# Serum metabolites in mice after four weeks of low-dose carbon tetrachloride

Mice were injected intraperitoneally with 1% carbon tetrachloride (CCl4) in olive oil, 10 mL/kg, three times a week for four weeks. Controls received olive oil alone on the same schedule, and serum was taken 24 hours after the last injection. CCl4 is turned by liver cytochrome P450 into a radical that damages hepatocytes, and repeated exposure leads to chronic liver injury and fibrosis.

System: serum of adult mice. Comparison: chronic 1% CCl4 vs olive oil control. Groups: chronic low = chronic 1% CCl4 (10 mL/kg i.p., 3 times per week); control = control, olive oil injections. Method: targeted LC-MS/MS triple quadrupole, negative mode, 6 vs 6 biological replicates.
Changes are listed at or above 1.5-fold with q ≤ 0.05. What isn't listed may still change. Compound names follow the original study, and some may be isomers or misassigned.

Of 23 compounds tested, 2 were higher and none lower in “chronic low” than in “control”.

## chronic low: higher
metabolite,factor
2-Oxoglutaric acid,2.2x
Fructose,1.8x

The TCA-cycle intermediate 2-oxoglutarate and the sugar fructose rise at this low dose.